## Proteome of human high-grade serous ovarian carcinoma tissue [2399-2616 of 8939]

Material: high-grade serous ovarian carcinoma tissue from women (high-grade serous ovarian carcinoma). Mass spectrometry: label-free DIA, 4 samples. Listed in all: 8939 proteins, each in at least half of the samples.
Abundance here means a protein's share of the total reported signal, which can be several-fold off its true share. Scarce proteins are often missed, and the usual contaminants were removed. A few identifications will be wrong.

rank,gene,name,amount (ppm)
2399,OLFML3,Olfactomedin-like protein 3,55
2400,PKP3,Plakophilin-3,55
2401,POLR2B,DNA-directed RNA polymerase II subunit RPB2,54
2402,FAM114A1,Protein NOXP20,54
2403,MCM4,DNA replication licensing factor MCM4,54
2404,LYAR,Cell growth-regulating nucleolar protein,54
2405,EFEMP1,EGF-containing fibulin-like extracellular matrix protein 1,54
2406,PPP2R5D,Serine/threonine-protein phosphatase 2A 56 kDa regulatory subunit delta isoform,54
2407,HDGFL3,Hepatoma-derived growth factor-related protein 3,54
2408,TMUB1,Transmembrane and ubiquitin-like domain-containing protein 1,54
2409,RUFY1,RUN and FYVE domain-containing protein 1,54
2410,DCP1A,mRNA-decapping enzyme 1A,54
2411,BABAM2,BRISC and BRCA1-A complex member 2,54
2412,SRRM1,Serine/arginine repetitive matrix protein 1,54
2413,RTCA,RNA 3'-terminal phosphate cyclase,54
2414,PEF1,Peflin,54
2415,SHPRH,E3 ubiquitin-protein ligase SHPRH,54
2416,ITSN1,Intersectin-1,54
2417,RABGGTA,Geranylgeranyl transferase type-2 subunit alpha,54
2418,GIMAP4,GTPase IMAP family member 4,54
2419,NDUFAF3,NADH dehydrogenase [ubiquinone] 1 alpha subcomplex assembly factor 3,54
2420,TMX3,Protein disulfide-isomerase TMX3,54
2421,EPS15L1,Epidermal growth factor receptor substrate 15-like 1,54
2422,SPTLC1,Serine palmitoyltransferase 1,54
2423,PURA,Transcriptional activator protein Pur-alpha,54
2424,PPP1R2,Protein phosphatase inhibitor 2,54
2425,CDC5L,Cell division cycle 5-like protein,53
2426,AP3D1,AP-3 complex subunit delta-1,53
2427,PARD6B,Partitioning defective 6 homolog beta,53
2428,ANK1,Ankyrin-1,53
2429,ALDH1L2,Mitochondrial 10-formyltetrahydrofolate dehydrogenase,53
2430,THNSL1,Threonine synthase-like 1,53
2431,MCCC2,"Methylcrotonoyl-CoA carboxylase beta chain, mitochondrial",53
2432,APOM,Apolipoprotein M,53
2433,MFAP2,Microfibrillar-associated protein 2,53
2434,LNPK,Endoplasmic reticulum junction formation protein lunapark,53
2435,PPIE,Peptidyl-prolyl cis-trans isomerase E,53
2436,CNOT1,CCR4-NOT transcription complex subunit 1,53
2437,ATP2B1,Plasma membrane calcium-transporting ATPase 1,53
2438,NELFCD,Negative elongation factor C/D,53
2439,SELENOF,Selenoprotein F,53
2440,TOM1L2,TOM1-like protein 2,53
2441,YIF1A,Protein YIF1A,53
2442,MRPL41,Large ribosomal subunit protein mL41,53
2443,TIMM50,Mitochondrial import inner membrane translocase subunit TIM50,53
2444,PRKRA,Interferon-inducible double-stranded RNA-dependent protein kinase activator A,53
2445,UMPS,Uridine 5'-monophosphate synthase,53
2446,MFAP1,Microfibrillar-associated protein 1,53
2447,ALDH1B1,"Aldehyde dehydrogenase X, mitochondrial",53
2448,HSD17B8,(3R)-3-hydroxyacyl-CoA dehydrogenase,53
2449,CRK,Adapter molecule crk,52
2450,TP53RK,EKC/KEOPS complex subunit TP53RK,52
2451,AGPS,"Alkyldihydroxyacetonephosphate synthase, peroxisomal",52
2452,IGFBP2,Insulin-like growth factor-binding protein 2,52
2453,TMT1B,Thiol S-methyltransferase TMT1B,52
2454,PNPO,Pyridoxine-5'-phosphate oxidase,52
2455,PRKCD,Protein kinase C delta type,52
2456,P3H1,Prolyl 3-hydroxylase 1,52
2457,HDHD2,Haloacid dehalogenase-like hydrolase domain-containing protein 2,52
2458,FAHD2A,"Oxaloacetate tautomerase FAHD2A, mitochondrial",52
2459,PCOLCE,Procollagen C-endopeptidase enhancer 1,52
2460,RAB13,Ras-related protein Rab-13,52
2461,ARAP1,"Arf-GAP with Rho-GAP domain, ANK repeat and PH domain-containing protein 1",52
2462,EML2,Echinoderm microtubule-associated protein-like 2,52
2463,UBA5,Ubiquitin-like modifier-activating enzyme 5,52
2464,SEPTIN10,Septin-10,52
2465,EEA1,Early endosome antigen 1,52
2466,STK26,Serine/threonine-protein kinase 26,52
2467,POLDIP2,Polymerase delta-interacting protein 2,52
2468,CBR3,Carbonyl reductase [NADPH] 3,52
2469,BCKDHB,"2-oxoisovalerate dehydrogenase subunit beta, mitochondrial",52
2470,SRC,Proto-oncogene tyrosine-protein kinase Src,52
2471,TMEM126A,Transmembrane protein 126A,52
2472,UBQLN2,Ubiquilin-2,52
2473,RAVER1,Ribonucleoprotein PTB-binding 1,52
2474,CCDC124,Coiled-coil domain-containing protein 124,52
2475,SERPINA4,Kallistatin,52
2476,STIM1,Stromal interaction molecule 1,52
2477,NUDT2,Bis(5'-nucleosyl)-tetraphosphatase [asymmetrical],52
2478,OSGEP,tRNA N6-adenosine threonylcarbamoyltransferase,51
2479,P0DOX5,Immunoglobulin gamma-1 heavy chain,51
2480,ATXN10,Ataxin-10,51
2481,PPM1A,Protein phosphatase 1A,51
2482,LGALS8,Galectin-8,51
2483,GLYR1,Cytokine-like nuclear factor N-PAC,51
2484,TPRKB,EKC/KEOPS complex subunit TPRKB,51
2485,NACC1,Nucleus accumbens-associated protein 1,51
2486,SERPINA6,Corticosteroid-binding globulin,51
2487,TRIP6,Thyroid receptor-interacting protein 6,51
2488,GOLPH3,Golgi phosphoprotein 3,51
2489,STXBP2,Syntaxin-binding protein 2,51
2490,SPN,Leukosialin,51
2491,TMED1,Transmembrane emp24 domain-containing protein 1,51
2492,ATG7,Ubiquitin-like modifier-activating enzyme ATG7,51
2493,GCLC,Glutamate--cysteine ligase catalytic subunit,51
2494,FNTB,Protein farnesyltransferase subunit beta,51
2495,PDLIM7,PDZ and LIM domain protein 7,51
2496,HNRNPLL,Heterogeneous nuclear ribonucleoprotein L-like,51
2497,INTS7,Integrator complex subunit 7,51
2498,HYPK,Huntingtin-interacting protein K,51
2499,KLC4,Kinesin light chain 4,51
2500,HMOX2,Heme oxygenase 2,51
2501,ATG5,Autophagy protein 5,51
2502,ANK3,Ankyrin-3,51
2503,NDUFB7,NADH dehydrogenase [ubiquinone] 1 beta subcomplex subunit 7,51
2504,CYP20A1,Cytochrome P450 20A1,51
2505,HTATSF1,17S U2 SnRNP complex component HTATSF1,51
2506,IGLV4-69,Immunoglobulin lambda variable 4-69,51
2507,CLPP,"ATP-dependent Clp protease proteolytic subunit, mitochondrial",50
2508,EBNA1BP2,Probable rRNA-processing protein EBP2,50
2509,SMARCB1,SWI/SNF-related matrix-associated actin-dependent regulator of chromatin subfamily B member 1,50
2510,MYCBP,c-Myc-binding protein,50
2511,MYLK,"Myosin light chain kinase, smooth muscle",50
2512,STAU1,Double-stranded RNA-binding protein Staufen homolog 1,50
2513,PPP5C,Serine/threonine-protein phosphatase 5,50
2514,VWA5A,von Willebrand factor A domain-containing protein 5A,50
2515,DCUN1D1,DCN1-like protein 1,50
2516,ZC3H15,Zinc finger CCCH domain-containing protein 15,50
2517,SUPV3L1,"ATP-dependent RNA helicase SUPV3L1, mitochondrial",50
2518,CASP3,Caspase-3,50
2519,PRRC2C,Protein PRRC2C,50
2520,LTF,Lactotransferrin,50
2521,AGO3,Protein argonaute-3,50
2522,NUP133,Nuclear pore complex protein Nup133,50
2523,COMMD10,COMM domain-containing protein 10,50
2524,UBXN4,UBX domain-containing protein 4,50
2525,ZFR,Zinc finger RNA-binding protein,50
2526,PTP4A1,Protein tyrosine phosphatase type IVA 1,50
2527,NT5E,5'-nucleotidase,50
2528,RPRD1B,Regulation of nuclear pre-mRNA domain-containing protein 1B,50
2529,RABGGTB,Geranylgeranyl transferase type-2 subunit beta,50
2530,PPIG,Peptidyl-prolyl cis-trans isomerase G,50
2531,POP1,Ribonucleases P/MRP protein subunit POP1,50
2532,NUBP1,Cytosolic Fe-S cluster assembly factor NUBP1,50
2533,NUB1,NEDD8 ultimate buster 1,50
2534,SLIT1,Slit homolog 1 protein,50
2535,CD5L,CD5 antigen-like,50
2536,UBAP2L,Ubiquitin-associated protein 2-like,50
2537,PAM16,Mitochondrial import inner membrane translocase subunit TIM16,50
2538,ITPR3,"Inositol 1,4,5-trisphosphate-gated calcium channel ITPR3",50
2539,SIAE,Sialate O-acetylesterase,50
2540,ERI3,ERI1 exoribonuclease 3,50
2541,RIDA,2-iminobutanoate/2-iminopropanoate deaminase,50
2542,VTI1B,Vesicle transport through interaction with t-SNAREs homolog 1B,50
2543,DPM3,Dolichol-phosphate mannosyltransferase subunit 3,50
2544,GCSH,"Glycine cleavage system H protein, mitochondrial",50
2545,AIFM2,Ferroptosis suppressor protein 1,50
2546,PPP1CC,Serine/threonine-protein phosphatase PP1-gamma catalytic subunit,50
2547,SP110,Sp110 nuclear body protein,49
2548,LSS,Lanosterol synthase,49
2549,EIF4G3,Eukaryotic translation initiation factor 4 gamma 3,49
2550,AAAS,Aladin,49
2551,CLIC5,Chloride intracellular channel protein 5,49
2552,RAB25,Ras-related protein Rab-25,49
2553,TGOLN2,Trans-Golgi network integral membrane protein 2,49
2554,GNL3,Guanine nucleotide-binding protein-like 3,49
2555,KPNA2,Importin subunit alpha-1,49
2556,BCL7C,B-cell CLL/lymphoma 7 protein family member C,49
2557,BAIAP2,BAR/IMD domain-containing adapter protein 2,49
2558,NUP88,Nuclear pore complex protein Nup88,49
2559,SLC30A7,Zinc transporter 7,49
2560,NCALD,Neurocalcin-delta,49
2561,NELFE,Negative elongation factor E,49
2562,ALPL,"Alkaline phosphatase, tissue-nonspecific isozyme",49
2563,UNC45A,Protein unc-45 homolog A,49
2564,CFAP144,Cilia- and flagella-associated protein 144,49
2565,PTBP2,Polypyrimidine tract-binding protein 2,49
2566,ARRB1,Beta-arrestin-1,49
2567,FKBP8,Peptidyl-prolyl cis-trans isomerase FKBP8,49
2568,SULT1A1,Sulfotransferase 1A1,49
2569,VPS28,Vacuolar protein sorting-associated protein 28 homolog,49
2570,GLRX,Glutaredoxin-1,49
2571,FMR1,Fragile X messenger ribonucleoprotein 1,49
2572,MRPL1,Large ribosomal subunit protein uL1m,49
2573,TMEM123,Porimin,49
2574,SPTBN2,"Spectrin beta chain, non-erythrocytic 2",49
2575,CRELD1,Protein disulfide isomerase CRELD1,49
2576,ITPRIPL2,"Inositol 1,4,5-trisphosphate receptor-interacting protein-like 2",49
2577,RRAGC,Ras-related GTP-binding protein C,49
2578,SEL1L,Protein sel-1 homolog 1,48
2579,COL4A2,Collagen alpha-2(IV) chain,48
2580,PUDP,Pseudouridine-5'-phosphatase,48
2581,ACADSB,"Short/branched chain specific acyl-CoA dehydrogenase, mitochondrial",48
2582,NAGA,Alpha-N-acetylgalactosaminidase,48
2583,CHMP3,Charged multivesicular body protein 3,48
2584,NOC3L,Nucleolar complex protein 3 homolog,48
2585,HSPBP1,Hsp70-binding protein 1,48
2586,LBP,Lipopolysaccharide-binding protein,48
2587,SCAMP4,Secretory carrier-associated membrane protein 4,48
2588,ANPEP,Aminopeptidase N,48
2589,ACSF2,"Medium-chain acyl-CoA ligase ACSF2, mitochondrial",48
2590,CRIPT,Cysteine-rich PDZ-binding protein,48
2591,RAE1,mRNA export factor RAE1,48
2592,MUC16,Mucin-16,48
2593,APOF,Apolipoprotein F,48
2594,HTATIP2,Protein HTATIP2,48
2595,RBM17,Splicing factor 45,48
2596,NUP50,Nuclear pore complex protein Nup50,48
2597,GLIPR2,Golgi-associated plant pathogenesis-related protein 1,48
2598,NT5DC2,5'-nucleotidase domain-containing protein 2,48
2599,EEFSEC,Selenocysteine-specific elongation factor,48
2600,PMM2,Phosphomannomutase 2,48
2601,RPS6KA3,Ribosomal protein S6 kinase alpha-3,48
2602,LCMT1,Leucine carboxyl methyltransferase 1,48
2603,ATP6V0D1,V-type proton ATPase subunit d 1,48
2604,OSBPL9,Oxysterol-binding protein-related protein 9,48
2605,DRG1,Developmentally-regulated GTP-binding protein 1,48
2606,HACD2,Very-long-chain (3R)-3-hydroxyacyl-CoA dehydratase 2,48
2607,CTNNBL1,Beta-catenin-like protein 1,48
2608,WDR82,WD repeat-containing protein 82,48
2609,SNCA,Alpha-synuclein,48
2610,NCBP2,Nuclear cap-binding protein subunit 2,48
2611,DDX50,ATP-dependent RNA helicase DDX50,48
2612,BAD,Bcl2-associated agonist of cell death,48
2613,FLII,Protein flightless-1 homolog,48
2614,HSBP1,Heat shock factor-binding protein 1,48
2615,MX2,Interferon-induced GTP-binding protein Mx2,48
2616,VAC14,Protein VAC14 homolog,48